## Xanthine dehydrogenase (xdhB), Pseudomonas aeruginosa

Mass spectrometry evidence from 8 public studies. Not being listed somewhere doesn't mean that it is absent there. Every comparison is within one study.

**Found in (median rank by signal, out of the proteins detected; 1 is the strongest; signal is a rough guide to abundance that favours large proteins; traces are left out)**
• pellicle biofilm — rank 790 of 1800 (1 study)
• cultured cells — rank 2400 of 3800 (7 studies, 1600 to 2600)

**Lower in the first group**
• nutrient-replete growth vs 48 h nitrogen starvation, in Pseudomonas aeruginosa UCBPP-PA14 cells in MOPS minimal medium: 2.7x (n=4)